== MYOM1 (Uncharacterized protein), Gallus gallus ==

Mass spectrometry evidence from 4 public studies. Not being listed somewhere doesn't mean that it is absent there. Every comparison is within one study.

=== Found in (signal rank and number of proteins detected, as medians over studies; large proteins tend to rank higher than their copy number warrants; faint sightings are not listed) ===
breast muscle [no. 32 of 840 (2 studies, 29 to 36)]
skeletal muscle [no. 300 of 1000 (1 study)]

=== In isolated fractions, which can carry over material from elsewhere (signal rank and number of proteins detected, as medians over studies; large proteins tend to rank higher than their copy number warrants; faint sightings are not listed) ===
pectoralis major muscle, sarcoplasmic reticulum [no. 210 of 1700 (1 study)]